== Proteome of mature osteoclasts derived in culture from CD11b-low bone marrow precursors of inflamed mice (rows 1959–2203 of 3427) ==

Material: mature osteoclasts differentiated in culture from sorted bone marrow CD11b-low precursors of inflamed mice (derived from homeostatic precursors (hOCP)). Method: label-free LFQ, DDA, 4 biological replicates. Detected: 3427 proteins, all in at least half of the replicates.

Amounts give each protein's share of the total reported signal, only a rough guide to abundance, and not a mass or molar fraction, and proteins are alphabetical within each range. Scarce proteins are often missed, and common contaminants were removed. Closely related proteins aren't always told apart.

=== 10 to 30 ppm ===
{"gene": "Aagab", "description": "Alpha- and gamma-adaptin-binding protein p34"}
{"gene": "Abhd11", "description": "sn-1-specific diacylglycerol lipase ABHD11"}
{"gene": "Abhd16a", "description": "Phosphatidylserine lipase ABHD16A"}
{"gene": "Acadsb", "description": "Short/branched chain specific acyl-CoA dehydrogenase, mitochondrial"}
{"gene": "Acox1", "description": "Peroxisomal acyl-coenzyme A oxidase 1"}
{"gene": "Adam10", "description": "Disintegrin and metalloproteinase domain-containing protein 10"}
{"gene": "Adgre1", "description": "Adhesion G protein-coupled receptor E1"}
{"gene": "Adk", "description": "Adenosine kinase"}
{"gene": "Agap3", "description": "Arf-GAP with GTPase, ANK repeat and PH domain-containing protein 3"}
{"gene": "Agfg2", "description": "Arf-GAP domain and FG repeat-containing protein 2"}
{"gene": "Ak1", "description": "Adenylate kinase isoenzyme 1"}
{"gene": "Aldh3a2", "description": "Aldehyde dehydrogenase family 3 member A2"}
{"gene": "Alg2", "description": "Alpha-1,3/1,6-mannosyltransferase ALG2"}
{"gene": "Amacr", "description": "Alpha-methylacyl-CoA racemase"}
{"gene": "Ankh", "description": "Mineralization regulator ANKH"}
{"gene": "Apmap", "description": "Adipocyte plasma membrane-associated protein"}
{"gene": "Arhgap17", "description": "Rho GTPase-activating protein 17"}
{"gene": "Arhgap18", "description": "Rho GTPase-activating protein 18"}
{"gene": "Arhgap45", "description": "Rho GTPase-activating protein 45"}
{"gene": "Arln", "description": "Sarcoplasmic/endoplasmic reticulum calcium ATPase regulator ARLN"}
{"gene": "Arrb1", "description": "Beta-arrestin-1"}
{"gene": "B4galnt1", "description": "Beta-1,4 N-acetylgalactosaminyltransferase 1"}
{"gene": "Bcl2l13", "description": "Bcl-2-like protein 13"}
{"gene": "Brk1", "description": "Protein BRICK1"}
{"gene": "Bysl", "description": "Bystin"}
{"gene": "Casp3", "description": "Caspase-3"}
{"gene": "Cbr1", "description": "Carbonyl reductase [NADPH] 1"}
{"gene": "Ccdc127", "description": "Coiled-coil domain-containing protein 127"}
{"gene": "Ccdc22", "description": "Coiled-coil domain-containing protein 22"}
{"gene": "Ccdc51", "description": "Mitochondrial potassium channel"}
{"gene": "Cd9", "description": "CD9 antigen"}
{"gene": "Celf2", "description": "CUGBP Elav-like family member 2"}
{"gene": "Chmp1b1/Chmp1b2", "description": "Charged multivesicular body protein 1B1"}
{"gene": "Chmp3", "description": "Charged multivesicular body protein 3"}
{"gene": "Ciapin1", "description": "Anamorsin"}
{"gene": "Cisd2", "description": "CDGSH iron-sulfur domain-containing protein 2"}
{"gene": "Ckap5", "description": "Cytoskeleton-associated protein 5"}
{"gene": "Clpp", "description": "ATP-dependent Clp protease proteolytic subunit, mitochondrial"}
{"gene": "Cog5", "description": "Conserved oligomeric Golgi complex subunit 5"}
{"gene": "Comt", "description": "Catechol O-methyltransferase"}
{"gene": "Copg2", "description": "Coatomer subunit gamma-2"}
{"gene": "Cops7a", "description": "COP9 signalosome complex subunit 7a"}
{"gene": "Coq5", "description": "2-methoxy-6-polyprenyl-1,4-benzoquinol methylase, mitochondrial"}
{"gene": "Cpsf3", "description": "Cleavage and polyadenylation specificity factor subunit 3"}
{"gene": "Cpsf6", "description": "Cleavage and polyadenylation specificity factor subunit 6"}
{"gene": "Crkl", "description": "Crk-like protein"}
{"gene": "Ctnna2", "description": "Catenin alpha-2"}
{"gene": "Ctsl", "description": "Procathepsin L"}
{"gene": "Cul1", "description": "Cullin-1"}
{"gene": "Cul2", "description": "Cullin-2"}
{"gene": "Cul3", "description": "Cullin-3"}
{"gene": "Cyb5r1", "description": "NADH-cytochrome b5 reductase 1"}
{"gene": "Cyp4v2", "description": "Cytochrome P450 4V2"}
{"gene": "Dcaf8", "description": "DDB1- and CUL4-associated factor 8"}
{"gene": "Dctn4", "description": "Dynactin subunit 4"}
{"gene": "Ddi2", "description": "Protein DDI1 homolog 2"}
{"gene": "Ddx56", "description": "Probable ATP-dependent RNA helicase DDX56"}
{"gene": "Denr", "description": "Density-regulated protein"}
{"gene": "Dgkz", "description": "Diacylglycerol kinase zeta"}
{"gene": "Dhx29", "description": "ATP-dependent RNA helicase DHX29"}
{"gene": "Dnajc15", "description": "DnaJ homolog subfamily C member 15"}
{"gene": "Dnajc5", "description": "DnaJ homolog subfamily C member 5"}
{"gene": "Dnph1", "description": "5-hydroxymethyl-dUMP N-hydrolase"}
{"gene": "Dock2", "description": "Dedicator of cytokinesis protein 2"}
{"gene": "Dpy30", "description": "Protein dpy-30 homolog"}
{"gene": "Efl1", "description": "Elongation factor-like GTPase 1"}
{"gene": "Eif4ebp1", "description": "Eukaryotic translation initiation factor 4E-binding protein 1"}
{"gene": "Enoph1", "description": "Enolase-phosphatase E1"}
{"gene": "Ergic1", "description": "Endoplasmic reticulum-Golgi intermediate compartment protein 1"}
{"gene": "Esf1", "description": "ESF1 homolog"}
{"gene": "Exosc10", "description": "Exosome complex component 10"}
{"gene": "Fahd1", "description": "Oxaloacetate tautomerase FAHD1, mitochondrial"}
{"gene": "Fam3c", "description": "Protein FAM3C"}
{"gene": "Galns", "description": "N-acetylgalactosamine-6-sulfatase"}
{"gene": "Galnt2", "description": "Polypeptide N-acetylgalactosaminyltransferase 2"}
{"gene": "Gcdh", "description": "Glutaryl-CoA dehydrogenase, mitochondrial"}
{"gene": "Gfus", "description": "GDP-L-fucose synthase"}
{"gene": "Glyr1", "description": "Cytokine-like nuclear factor N-PAC"}
{"gene": "Gmppb", "description": "Mannose-1-phosphate guanylyltransferase catalytic subunit beta"}
{"gene": "Gmpr2", "description": "GMP reductase 2"}
{"gene": "Gnas", "description": "Guanine nucleotide-binding protein G(s) subunit alpha isoforms XLas"}
{"gene": "Golga4", "description": "Golgin subfamily A member 4"}
{"gene": "Golga5", "description": "Golgin subfamily A member 5"}
{"gene": "Golt1b", "description": "Vesicle transport protein GOT1B"}
{"gene": "Gorasp2", "description": "Golgi reassembly-stacking protein 2"}
{"gene": "Gpd1l", "description": "Glycerol-3-phosphate dehydrogenase 1-like protein"}
{"gene": "Gpsm3", "description": "G-protein-signaling modulator 3"}
{"gene": "Grwd1", "description": "Glutamate-rich WD repeat-containing protein 1"}
{"gene": "Gtf2b", "description": "Transcription initiation factor IIB"}
{"gene": "Hectd3", "description": "E3 ubiquitin-protein ligase HECTD3"}
{"gene": "Hnrnph3", "description": "Heterogeneous nuclear ribonucleoprotein H3"}
{"gene": "Hsd17b8", "description": "(3R)-3-hydroxyacyl-CoA dehydrogenase"}
{"gene": "Hspa4l", "description": "Heat shock 70 kDa protein 4L"}
{"gene": "Hspbp1", "description": "Hsp70-binding protein 1"}
{"gene": "Irgm1", "description": "Immunity-related GTPase family M protein 1"}
{"gene": "Isg15", "description": "Ubiquitin-like protein ISG15"}
{"gene": "Jpt2", "description": "Jupiter microtubule associated homolog 2"}
{"gene": "Junb", "description": "Transcription factor JunB"}
{"gene": "Kdm1a", "description": "Lysine-specific histone demethylase 1A"}
{"gene": "Kpna2", "description": "Importin subunit alpha-1"}
{"gene": "Larp7", "description": "La-related protein 7"}
{"gene": "Lat2", "description": "Linker for activation of T-cells family member 2"}
{"gene": "Lemd3", "description": "Inner nuclear membrane protein Man1"}
{"gene": "Lsm8", "description": "U6 snRNA-associated Sm-like protein LSm8"}
{"gene": "Luc7l3", "description": "Luc7-like protein 3"}
{"gene": "Man2a1", "description": "Alpha-mannosidase 2"}
{"gene": "Man2c1", "description": "Alpha-mannosidase 2C1"}
{"gene": "Map2k4", "description": "Dual specificity mitogen-activated protein kinase kinase 4"}
{"gene": "Map7d1", "description": "MAP7 domain-containing protein 1"}
{"gene": "Mapk3", "description": "Mitogen-activated protein kinase 3"}
{"gene": "Mdn1", "description": "Midasin"}
{"gene": "Metap1", "description": "Methionine aminopeptidase 1"}
{"gene": "Mfsd10", "description": "Major facilitator superfamily domain-containing protein 10"}
{"gene": "Mia2", "description": "Melanoma inhibitory activity protein 2"}
{"gene": "Mia3", "description": "Transport and Golgi organization protein 1 homolog"}
{"gene": "Micos13", "description": "MICOS complex subunit MIC13"}
{"gene": "Mrpl10", "description": "Large ribosomal subunit protein uL10m"}
{"gene": "Mrpl2", "description": "Large ribosomal subunit protein uL2m"}
{"gene": "Mrpl21", "description": "Large ribosomal subunit protein bL21m"}
{"gene": "Mrpl38", "description": "Large ribosomal subunit protein mL38"}
{"gene": "Mrpl39", "description": "Large ribosomal subunit protein mL39"}
{"gene": "Mrpl4", "description": "Large ribosomal subunit protein uL4m"}
{"gene": "Mrpl45", "description": "Large ribosomal subunit protein mL45"}
{"gene": "Mrpl47", "description": "Large ribosomal subunit protein uL29m"}
{"gene": "Mrpl53", "description": "Large ribosomal subunit protein mL53"}
{"gene": "Mrpl9", "description": "Large ribosomal subunit protein bL9m"}
{"gene": "Mrps16", "description": "Small ribosomal subunit protein bS16m"}
{"gene": "Mrps26", "description": "Small ribosomal subunit protein mS26"}
{"gene": "Msr1", "description": "Macrophage scavenger receptor types I and II"}
{"gene": "Mtfr1l", "description": "Mitochondrial fission regulator 1-like"}
{"gene": "Mtnd1", "description": "NADH-ubiquinone oxidoreductase chain 1"}
{"gene": "Nagk", "description": "N-acetyl-D-glucosamine kinase"}
{"gene": "Ncstn", "description": "Nicastrin"}
{"gene": "Ndc1", "description": "Nucleoporin NDC1"}
{"gene": "Nfkb2", "description": "Nuclear factor NF-kappa-B p100 subunit"}
{"gene": "Ninj1", "description": "Ninjurin-1"}
{"gene": "Nol6", "description": "Nucleolar protein 6"}
{"gene": "Nop16", "description": "Nucleolar protein 16"}
{"gene": "Nsmaf", "description": "Protein FAN"}
{"gene": "Nubp2", "description": "Cytosolic Fe-S cluster assembly factor NUBP2"}
{"gene": "Nup188", "description": "Nucleoporin NUP188"}
{"gene": "Nxf1", "description": "Nuclear RNA export factor 1"}
{"gene": "Oas1a", "description": "2'-5'-oligoadenylate synthase 1A"}
{"gene": "Ogt", "description": "UDP-N-acetylglucosamine--peptide N-acetylglucosaminyltransferase 110 kDa subunit"}
{"gene": "Os9", "description": "Protein OS-9"}
{"gene": "Pacsin2", "description": "Protein kinase C and casein kinase substrate in neurons protein 2"}
{"gene": "Pam16", "description": "Mitochondrial import inner membrane translocase subunit TIM16"}
{"gene": "Parp4", "description": "Protein mono-ADP-ribosyltransferase PARP4"}
{"gene": "Pdcd4", "description": "Programmed cell death protein 4"}
{"gene": "Pds5b", "description": "Sister chromatid cohesion protein PDS5 homolog B"}
{"gene": "Pelp1", "description": "Proline-, glutamic acid- and leucine-rich protein 1"}
{"gene": "Pex14", "description": "Peroxisomal membrane protein PEX14"}
{"gene": "Pex16", "description": "Peroxisomal membrane protein PEX16"}
{"gene": "Pfdn1", "description": "Prefoldin subunit 1"}
{"gene": "Pfdn5", "description": "Prefoldin subunit 5"}
{"gene": "Pfdn6", "description": "Prefoldin subunit 6"}
{"gene": "Pgrmc2", "description": "Membrane-associated progesterone receptor component 2"}
{"gene": "Phf5a", "description": "PHD finger-like domain-containing protein 5A"}
{"gene": "Pik3r1", "description": "Phosphatidylinositol 3-kinase regulatory subunit alpha"}
{"gene": "Pip4k2b", "description": "Phosphatidylinositol 5-phosphate 4-kinase type-2 beta"}
{"gene": "Pitpnb", "description": "Phosphatidylinositol transfer protein beta isoform"}
{"gene": "Pla2g15", "description": "Lysosomal phospholipase A and acyltransferase"}
{"gene": "Pld3", "description": "5'-3' exonuclease PLD3"}
{"gene": "Pmm2", "description": "Phosphomannomutase 2"}
{"gene": "Polr2c", "description": "DNA-directed RNA polymerase II subunit RPB3"}
{"gene": "Pon2", "description": "Serum paraoxonase/arylesterase 2"}
{"gene": "Ppan", "description": "Suppressor of SWI4 1 homolog"}
{"gene": "Ppp1r9b", "description": "Neurabin-2"}
{"gene": "Ppp2r5d", "description": "Serine/threonine-protein phosphatase 2A 56 kDa regulatory subunit"}
{"gene": "Ppp6r1", "description": "Serine/threonine-protein phosphatase 6 regulatory subunit 1"}
{"gene": "Prex1", "description": "Phosphatidylinositol 3,4,5-trisphosphate-dependent Rac exchanger 1 protein"}
{"gene": "Prkaa1", "description": "5'-AMP-activated protein kinase catalytic subunit alpha-1"}
{"gene": "Prpf3", "description": "U4/U6 small nuclear ribonucleoprotein Prp3"}
{"gene": "Prpf4", "description": "U4/U6 small nuclear ribonucleoprotein Prp4"}
{"gene": "Prps1", "description": "Ribose-phosphate pyrophosphokinase 1"}
{"gene": "Psmb9", "description": "Proteasome subunit beta type-9"}
{"gene": "Ptk2b", "description": "Protein-tyrosine kinase 2-beta"}
{"gene": "Pum3", "description": "Pumilio homolog 3"}
{"gene": "Pym1", "description": "Partner of Y14 and mago"}
{"gene": "Q8R3Y5", "description": "Uncharacterized protein C19orf47 homolog"}
{"gene": "QNG1", "description": "Queuosine 5'-phosphate N-glycosylase/hydrolase"}
{"gene": "Rab8b", "description": "Ras-related protein Rab-8B"}
{"gene": "Rai14", "description": "Ankycorbin"}
{"gene": "Rbm15", "description": "RNA-binding protein 15"}
{"gene": "Rheb", "description": "GTP-binding protein Rheb"}
{"gene": "Rhot1", "description": "Mitochondrial Rho GTPase 1"}
{"gene": "Rnmt", "description": "mRNA cap guanine-N(7) methyltransferase"}
{"gene": "Rps6ka3", "description": "Ribosomal protein S6 kinase alpha-3"}
{"gene": "Rrs1", "description": "Ribosome biogenesis regulatory protein homolog"}
{"gene": "Rtn4ip1", "description": "NAD(P)H oxidoreductase RTN4IP1, mitochondrial"}
{"gene": "Sap18", "description": "Histone deacetylase complex subunit SAP18"}
{"gene": "Sbds", "description": "Ribosome maturation protein SBDS"}
{"gene": "Sbno1", "description": "Protein strawberry notch homolog 1"}
{"gene": "Sec24d", "description": "SEC24 homolog D, COPII coat complex component"}
{"gene": "Sel1l", "description": "Protein sel-1 homolog 1"}
{"gene": "Serpinb6b", "description": "NK13"}
{"gene": "Sgsh", "description": "Heparan N-sulfatase"}
{"gene": "Shmt1", "description": "Serine hydroxymethyltransferase, cytosolic"}
{"gene": "Sirpa", "description": "Tyrosine-protein phosphatase non-receptor type substrate 1"}
{"gene": "Skap2", "description": "Src kinase-associated phosphoprotein 2"}
{"gene": "Skic2", "description": "Superkiller complex protein 2"}
{"gene": "Slc16a10", "description": "Monocarboxylate transporter 10"}
{"gene": "Slc16a3", "description": "Monocarboxylate transporter 4"}
{"gene": "Slc2a1", "description": "Solute carrier family 2, facilitated glucose transporter member 1"}
{"gene": "Smarcc1", "description": "SWI/SNF complex subunit SMARCC1"}
{"gene": "Smarce1", "description": "SWI/SNF-related matrix-associated actin-dependent regulator of chromatin subfamily E member 1"}
{"gene": "Smc2", "description": "Structural maintenance of chromosomes protein 2"}
{"gene": "Smpdl3a", "description": "Cyclic GMP-AMP phosphodiesterase SMPDL3A"}
{"gene": "Smyd5", "description": "Protein-lysine N-trimethyltransferase SMYD5"}
{"gene": "Snrpc", "description": "U1 small nuclear ribonucleoprotein C"}
{"gene": "Snx8", "description": "Sorting nexin-8"}
{"gene": "Srp14", "description": "Signal recognition particle 14 kDa protein"}
{"gene": "Srsf9", "description": "Serine/arginine-rich splicing factor 9"}
{"gene": "Stam2", "description": "Signal transducing adapter molecule 2"}
{"gene": "Stard3", "description": "StAR-related lipid transfer protein 3"}
{"gene": "Stk11ip", "description": "Serine/threonine-protein kinase 11-interacting protein"}
{"gene": "Stx5", "description": "Syntaxin-5"}
{"gene": "Surf6", "description": "Surfeit locus protein 6"}
{"gene": "Taf15", "description": "TAF15 RNA polymerase II, TATA box binding protein (TBP)-associated factor"}
{"gene": "Tbcb", "description": "Tubulin-folding cofactor B"}
{"gene": "Tbl3", "description": "Transducin beta-like protein 3"}
{"gene": "Thoc5", "description": "THO complex subunit 5 homolog"}
{"gene": "Thoc6", "description": "THO complex subunit 6 homolog"}
{"gene": "Timm10", "description": "Mitochondrial import inner membrane translocase subunit Tim10"}
{"gene": "Tmem11", "description": "Transmembrane protein 11, mitochondrial"}
{"gene": "Tmem33", "description": "Transmembrane protein 33"}
{"gene": "Tnpo3", "description": "Transportin-3"}
{"gene": "Tor3a", "description": "Torsin-3A"}
{"gene": "Trappc8", "description": ""}
{"gene": "Ufd1", "description": "Ubiquitin recognition factor in ER-associated degradation protein 1"}
{"gene": "Ufl1", "description": "E3 UFM1-protein ligase 1"}
{"gene": "Usp24", "description": "Ubiquitin carboxyl-terminal hydrolase 24"}
{"gene": "Usp9x", "description": "Ubiquitin carboxyl-terminal hydrolase 9X"}
{"gene": "Utp20", "description": "Small subunit processome component 20 homolog"}
{"gene": "Vps36", "description": "Vacuolar protein-sorting-associated protein 36"}
{"gene": "Wdr26", "description": "WD repeat-containing protein 26"}
{"gene": "Wdr41", "description": "WD repeat-containing protein 41"}
{"gene": "Wdr46", "description": "WD repeat-containing protein 46"}
{"gene": "Wdr82", "description": "WD repeat-containing protein 82"}
{"gene": "Xdh", "description": "Xanthine dehydrogenase/oxidase"}
{"gene": "Yars2", "description": "Tyrosine--tRNA ligase, mitochondrial"}
{"gene": "Ykt6", "description": "Synaptobrevin homolog YKT6"}
{"gene": "Zcchc8", "description": "Zinc finger CCHC domain-containing protein 8"}
{"gene": "Znf207", "description": "BUB3-interacting and GLEBS motif-containing protein ZNF207"}
{"gene": "Zyx", "description": "Zyxin"}